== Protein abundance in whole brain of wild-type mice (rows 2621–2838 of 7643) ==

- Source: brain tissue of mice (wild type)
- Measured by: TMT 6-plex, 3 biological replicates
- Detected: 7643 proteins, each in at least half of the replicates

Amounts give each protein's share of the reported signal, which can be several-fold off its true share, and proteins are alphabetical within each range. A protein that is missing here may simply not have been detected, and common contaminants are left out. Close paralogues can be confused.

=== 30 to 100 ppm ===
- Aamdc, Mth938 domain-containing protein [D3YZD8]
- Aass, Aminoadipate-semialdehyde synthase [Q3UEQ9]
- Abca5, Cholesterol transporter ABCA5 [Q8K448]
- Abcc8, ATP-binding cassette, sub-family C (CFTR/MRP), member 8 [B2RUS7]
- Abhd10, Palmitoyl-protein thioesterase ABHD10, mitochondrial [Q6PE15]
- Actl6b, Actin-like protein 6B [Q99MR0]
- Adcy2, Adenylate cyclase type 2 [Q3V1Q3]
- Ago1, Protein argonaute-1 [Q8CJG1]
- Agpat5, Putative uncharacterized protein [Q3TDP3]
- Aimp2, Aminoacyl tRNA synthase complex-interacting multifunctional protein 2 [Q8R010]
- Akap10, A-kinase anchor protein 10, mitochondrial [O88845]
- Ankrd29, Protein Ankrd29 [D3YVV3]
- Anxa4, Annexin A4 [P97429]
- Ap3b1, AP-3 complex subunit beta-1 [Q9Z1T1]
- Ap3m1, Putative uncharacterized protein [Q9DBU8]
- Apex1, DNA repair nuclease/redox regulator APEX1 [P28352]
- Arf4, ADP-ribosylation factor 4 [P61750]
- Arhgef9, Rho guanine nucleotide exchange factor 9 [B1AXI6]
- Arid1a, AT-rich interactive domain-containing protein 1A [E9QAQ7]
- Arpc5l, Actin-related protein 2/3 complex subunit 5 [A3KGQ6]
- Aspscr1, Tether containing UBX domain for GLUT4 [Q8VBT9]
- Atat1, Alpha-tubulin N-acetyltransferase 1 [Q8K341]
- Atp5mj, ATP synthase F(0) complex subunit j, mitochondrial [P56379]
- Brinp1, BMP/retinoic acid-inducible neural-specific protein 1 [Q920P3]
- Cacna1c, Calcium channel voltage-dependent alpha1c subunit [C7TQ62]
- Cav1, Caveolin-1 [P49817]
- Cc2d1b, Coiled-coil and C2 domain-containing protein 1B [Q8BRN9]
- Ccdc127, Coiled-coil domain-containing protein 127 [Q3TC33]
- Ccdc136, Coiled-coil domain-containing protein 136 [E9QP94]
- Ccz1, Vacuolar fusion protein CCZ1 homolog [Q8C1Y8]
- Cdv3, Protein CDV3 [Q4VAA2]
- Chid1, Chitinase domain-containing protein 1 [Q922Q9]
- Chmp1b1, Charged multivesicular body protein 1B1 [Q99LU0]
- Chmp3, Charged multivesicular body protein 3 [Q9CQ10]
- Chn2, Beta-chimaerin [Q3V2R3]
- Cisd2, CDGSH iron-sulfur domain-containing protein 2 [Q9CQB5]
- Cnot3, CCR4-NOT transcription complex subunit 3 [Q8K0V4]
- Cnpy3, Protein canopy homolog 3 [Q9DAU1]
- Coa7, Cytochrome c oxidase assembly factor 7 [Q921H9]
- Cope, Coatomer subunit epsilon [O89079]
- Coq8a, Atypical kinase COQ8A, mitochondrial [Q60936]
- Cox7c, Cytochrome c oxidase subunit 7C, mitochondrial [P17665]
- Cpd, Carboxypeptidase D [O89001]
- Cpsf6, Cleavage and polyadenylation-specificity factor subunit 6 [H3BJW3]
- Cpsf7, Cleavage and polyadenylation specificity factor subunit 7 [Q8BTV2]
- Crtac1, Cartilage acidic protein 1 [Q8R555]
- Csnk2b, Csnk2b splicing isoform 670 [N0E4C0]
- Cyth2, Cytohesin-2 [D3YU95]
- Czib, CXXC motif containing zinc binding protein [Q8BHG2]
- Dcps, m7GpppX diphosphatase [Q9DAR7]
- Dgke, Diacylglycerol kinase epsilon [Q9R1C6]
- Dhrs7b, Dehydrogenase/reductase SDR family member 7B [I7DM66]
- Dhx36, ATP-dependent DNA/RNA helicase DHX36 [Q8VHK9]
- Dis3l2, DIS3-like exonuclease 2 [Q8CI75]
- Dync2h1, Cytoplasmic dynein 2 heavy chain 1 [Q45VK7]
- Edil3, EGF-like repeat and discoidin I-like domain-containing protein 3 [O35474]
- Efr3a, Protein EFR3 homolog A [Q8BG67]
- Eif3f, Eukaryotic translation initiation factor 3 subunit F [Q3U8X1]
- Eif4e, Putative uncharacterized protein [Q3TK95]
- Emd, Emerin [O08579]
- Eps8, Putative uncharacterized protein [Q3U2Z5]
- Erlin1, Erlin-1 [Q91X78]
- Ero1l, Ero1l protein [Q4FJZ3]
- Faf1, FAS-associated factor 1 [P54731]
- Fah, Fumarylacetoacetase [P35505]
- Fam169a, Soluble lamin-associated protein of 75 kDa [Q5XG69]
- Fam210a, Protein FAM210A [Q8BGY7]
- Fbxl16, F-box and leucine-rich repeat protein 16 [B2RPY3]
- Fdxr, NADPH:adrenodoxin oxidoreductase, mitochondrial [Q3UZ58]
- Fibp, Acidic fibroblast growth factor intracellular-binding protein [Q8K2D8]
- Fkbp15, FK506-binding protein 15 [Q6P9Q6]
- Fnbp1l, Formin-binding protein 1-like [E9PUI5]
- Frmd4a, FERM domain-containing protein 4A [Q8BIE6]
- Gabra6, Gamma-aminobutyric acid receptor subunit alpha-6 [P16305]
- Gabrg2, Gamma-aminobutyric acid receptor subunit gamma-2 [P22723]
- Gatad2b, Transcriptional repressor p66-beta [Q8VHR5]
- Gatb, Glutamyl-tRNA(Gln) amidotransferase subunit B, mitochondrial [Q99JT1]
- Gbf1, Golgi-specific brefeldin A-resistance guanine nucleotide exchange factor 1 [Q6DFZ1]
- Gclm, Glutamate--cysteine ligase regulatory subunit [O09172]
- Gga1, ADP-ribosylation factor-binding protein GGA1 [Q8R0H9]
- Ghitm, Growth hormone-inducible transmembrane protein [Q91VC9]
- Glb1, Beta-galactosidase [Q8K131]
- Gpcpd1, Glycerophosphocholine phosphodiesterase GPCPD1 [Q8C0L9]
- Grip2, MCG130431, isoform CRA_a [G3XA20]
- Hbat1, Alpha-globin [A8DUV1]
- Hbs1l, HBS1-like protein [Q69ZS7]
- Hdac11, Histone deacetylase 11 [Q543U1]
- Herc4, Probable E3 ubiquitin-protein ligase HERC4 [Q6PAV2]
- Hist1h2bp, Putative uncharacterized protein [Q8C622]
- Hnrnph3, MCG11326, isoform CRA_a [D3Z3N4]
- Hspa14, Heat shock 70 kDa protein 14 [Q99M31]
- Igf1r, Insulin-like growth factor 1 receptor [Q60751]
- Itpa, Inosine triphosphate pyrophosphatase [Q9D892]
- Jak1, Tyrosine-protein kinase [B1ASP2]
- Jakmip2, MCG4624, isoform CRA_c [D3YXK0]
- Kcna4, Potassium voltage-gated channel subfamily A member 4 [Q61423]
- Kif1b, Kinesin-like protein KIF1B [Q60575]
- Klc4, Kinesin light chain 4 [Q9DBS5]
- Lamb1, Laminin B1 subunit 1 [B9EKB0]
- Larp7, La-related protein 7 [Q05CL8]
- Lima1, LIM domain and actin-binding protein 1 [Q9ERG0]
- Lman2, Vesicular integral-membrane protein VIP36 [Q9DBH5]
- Lrp1b, Low-density lipoprotein receptor-related protein 1B [A2API5]
- Lrrc4b, Leucine-rich repeat-containing protein 4B [P0C192]
- Lyrm4, LYR motif-containing protein 4 [Q8K215]
- Lyst, Lysosomal-trafficking regulator [P97412]
- Lztfl1, Leucine zipper transcription factor-like protein 1 [Q9JHQ5]
- Lzts1, Leucine zipper, putative tumor suppressor 1 [A0PJT4]
- Marcksl1, MARCKS-related protein [P28667]
- Mark4, MAP/microtubule affinity-regulating kinase 4 [Q8CIP4]
- Mcts1, Malignant T-cell-amplified sequence 1 [Q9DB27]
- Mdga2, Putative uncharacterized protein [Q3UV20]
- mKIAA0687, MKIAA0687 protein [Q6ZQ68]
- Mpc2, Mitochondrial pyruvate carrier 2 [Q9D023]
- Mpp5, Membrane protein, palmitoylated 5 (MAGUK p55 subfamily member 5) [B2RRY4]
- Mrps22, Small ribosomal subunit protein mS22 [Q9CXW2]
- Mrps35, Small ribosomal subunit protein mS35 [Q8BJZ4]
- Mtap, S-methyl-5'-thioadenosine phosphorylase [Q9CQ65]
- Naa35, N-alpha-acetyltransferase 35, NatC auxiliary subunit [Q6PHQ8]
- Nav1, Neuron navigator 1 [Q8CH77]
- Nck2, Cytoplasmic protein NCK2 [O55033]
- Ncoa7, Ncoa7 protein [B9EIW5]
- Ndel1, Nuclear distribution protein nudE-like 1 [Q9ERR1]
- Nemf, Ribosome quality control complex subunit NEMF [Q8CCP0]
- Nnt, NAD(P) transhydrogenase, mitochondrial [Q61941]
- Nt5c2, Cytosolic purine 5'-nucleotidase [E9Q9M1]
- Nudcd1, NudC domain-containing protein 1 [Q6PIP5]
- Nup133, Nuclear pore complex protein Nup133 [Q8R0G9]
- Odr4, Protein odr-4 homolog [Q4PJX1]
- Ophn1, Putative uncharacterized protein [Q8C4C7]
- Osbpl9, Oxysterol-binding protein-related protein 9 [A2A8Z1]
- Pabpc4, MCG5546, isoform CRA_c [Q6PHQ9]
- Pak3, PAK3cb protein [B1GX81]
- Pbrm1, Protein polybromo-1 [F8VQD1]
- Pdcd10, Programmed cell death protein 10 [Q8VE70]
- Phka1, Phosphorylase b kinase regulatory subunit alpha, skeletal muscle isoform [A2AI87]
- Phldb1, Pleckstrin homology-like domain family B member 1 [D3Z0X5]
- Pik3r1, Phosphatidylinositol 3-kinase regulatory subunit alpha [P26450]
- Pnpo, Pyridoxine-5'-phosphate oxidase [Q91XF0]
- Prpf3, U4/U6 small nuclear ribonucleoprotein Prp3 [Q922U1]
- Prrt3, Proline-rich transmembrane protein 3 [Q6PE13]
- Psmb6, Proteasome subunit beta type-6 [Q60692]
- Ptn, Pleiotrophin [P63089]
- Ptpn9, Tyrosine-protein phosphatase non-receptor type 9 [O35239]
- Ptprj, Receptor-type tyrosine-protein phosphatase eta [E9Q4S7]
- Rab24, RAB24, member RAS oncogene family [Q0PD31]
- Rabgef1, Rab5 GDP/GTP exchange factor [Q9JM13]
- Ralyl, RNA-binding Raly-like protein [Q8BTF8]
- Rap1b, Ras-related protein Rap-1b [Q99JI6]
- Raph1, Protein Raph1 [F2Z3U3]
- Rbm10, RNA-binding protein 10 [Q99KG3]
- Rbm26, RNA-binding protein 26 [Q6NZN0]
- Rbm3, MCG116386, isoform CRA_a [Q545K5]
- Rbp1, Rbp1 protein [Q58EU7]
- Reps2, RALBP1 associated Eps domain containing protein 2 [B9EI38]
- Rlbp1, Retinaldehyde binding protein 1, isoform CRA_a [Q544Y3]
- Rmdn1, Regulator of microtubule dynamics protein 1 [Q9DCV4]
- Rpa1, Putative uncharacterized protein [Q3U8B3]
- Rpl18a, Large ribosomal subunit protein eL20 [P62717]
- Rps21, Small ribosomal subunit protein eS21 [Q9CQR2]
- Rras, Ras-related protein R-Ras [P10833]
- Rsu1, Ras suppressor protein 1 [Q01730]
- S100a1, Protein S100-A1 [P56565]
- S1pr1, Sphingosine 1-phosphate receptor 1 [K7XUH1]
- Samhd1, Deoxynucleoside triphosphate triphosphohydrolase SAMHD1 [Q60710]
- Scn4b, Sodium channel regulatory subunit beta-4 [Q7M729]
- Sdk2, Protein sidekick-2 [Q6V4S5]
- Sdr39u1, Epimerase family protein SDR39U1 [Q5M8N4]
- Sec63, Translocation protein SEC63 homolog [Q8VHE0]
- Serpinh1, Serpin H1 [P19324]
- Sgpl1, MKIAA1252 protein [Q69ZN1]
- Shmt2, Serine hydroxymethyltransferase, mitochondrial [Q9CZN7]
- Slc20a2, Sodium-dependent phosphate transporter 2 [Q80UP8]
- Slc30a3, Putative uncharacterized protein [Q3TMQ7]
- Slc44a2, Choline transporter-like protein 2 [Q8BY89]
- Slc4a8, Electroneutral sodium bicarbonate exchanger 1 [Q8JZR6]
- Smarcal1, SWI/SNF-related matrix-associated actin-dependent regulator of chromatin subfamily A-like protein 1 [Q8BJL0]
- Smarcd1, SWI/SNF-related matrix-associated actin-dependent regulator of chromatin subfamily D member 1 [Q61466]
- Smarce1, SWI/SNF-related matrix-associated actin-dependent regulator of chromatin subfamily E member 1 [O54941]
- Smg1, Serine/threonine-protein kinase SMG1 [Q8BKX6]
- Smndc1, Survival of motor neuron-related-splicing factor 30 [Q8BGT7]
- Snap29, Synaptosomal-associated protein 29 [Q9ERB0]
- Snrpn, Small nuclear ribonucleoprotein-associated protein N [P63163]
- Snu13, NHP2-like protein 1 [Q9D0T1]
- Specc1l, Cytospin-A [Q2KN98]
- Srm, Spermidine synthase [Q543H0]
- Srsf2, Putative uncharacterized protein [Q8C671]
- Stau2, Double-stranded RNA-binding protein Staufen homolog 2 [Q8CJ67]
- Stmn3, Stathmin [Q545T6]
- Sult4a1, Sulfotransferase 4A1 [P63046]
- Supt6h, Transcription elongation factor SPT6 [Q62383]
- Sympk, Symplekin [Q80X82]
- Tagln2, Transgelin-2 [Q9WVA4]
- Tdrd7, Tudor domain-containing protein 7 [Q8K1H1]
- Tesc, Tescalcin variant 1 [D0EM45]
- Timm29, Mitochondrial import inner membrane translocase subunit Tim29 [Q8BGX2]
- Tinagl1, Tubulointerstitial nephritis antigen-like [Q99JR5]
- Tmed7, Protein Tmed7 [D3YZZ5]
- Tnpo2, Transportin-2 [Q99LG2]
- Tra2a, Transformer-2 protein homolog alpha [E9QP00]
- Trappc4, Trafficking protein particle complex 4, isoform CRA_a [Q544R8]
- Trim9, E3 ubiquitin-protein ligase TRIM9 [Q8C7M3]
- Trip12, E3 ubiquitin-protein ligase TRIP12 [G5E870]
- Ttbk1, Tau-tubulin kinase 1 [Q6PCN3]
- Txnrd2, Thioredoxin reductase 2, mitochondrial [Q9JLT4]
- Ube2k, Huntingtin interacting protein 2, isoform CRA_e [Q6ZWQ6]
- Ube2v2, Ubiquitin-conjugating enzyme E2 variant 2 [Q4VBX4]
- Unc13c, Protein unc-13 homolog C [Q8K0T7]
- Usp10, Ubiquitin carboxyl-terminal hydrolase 10 [P52479]
- Usp32, Ubiquitin carboxyl-terminal hydrolase 32 [F8VPZ3]
- Vamp7, Vesicle-associated membrane protein 7 [P70280]
- Vps39, Vam6/Vps39-like protein [Q8R5L3]
- Vti1b, Vesicle transport through interaction with t-SNAREs homolog 1B [O88384]
- Wasf3, Putative uncharacterized protein [Q3V386]
- Wwp1, NEDD4-like E3 ubiquitin-protein ligase WWP1 [Q8BZZ3]
- Zbtb8os, Protein archease [Q505B7]
- Zc3h15, Zinc finger CCCH domain-containing protein 15 [Q3TIV5]
- Zc3h18, RIKEN cDNA 5830416A07, isoform CRA_c [G3X8T2]